Title: Sus scrofa MRPL1 – Large ribosomal subunit protein uL1m [A0A287AF82]

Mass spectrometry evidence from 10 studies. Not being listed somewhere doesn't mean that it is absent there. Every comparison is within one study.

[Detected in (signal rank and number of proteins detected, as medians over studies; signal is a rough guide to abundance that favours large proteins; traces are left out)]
  anterior pituitary cells [rank 1100 of 6400 (1 study)]
  pancreatic ductal organoids [rank 2000 of 8300 (1 study)]
  right ventricle [rank 1600 of 5000 (1 study)]
  left ventricle [rank 1700 of 5000 (1 study)]
  granulosa cells [rank 1700 of 3100 (1 study)]
  cecum [rank 1800 of 3500 (1 study)]
  left atrium [rank 2200 of 5200 (1 study)]
  right atrium [rank 2200 of 5200 (1 study)]
  liver [rank 2400 of 5600 (1 study)]
  stomach pylorus [rank 2000 of 3000 (1 study)]
  caudate nucleus [rank 2700 of 5100 (1 study)]
  duodenum [rank 2200 of 3500 (1 study)]
  ileum [rank 2300 of 3300 (1 study)]
  pancreas [rank 3400 of 6500 (2 studies, 3300 to 3400)]
  pituitary gland [rank 3800 of 6400 (1 study)]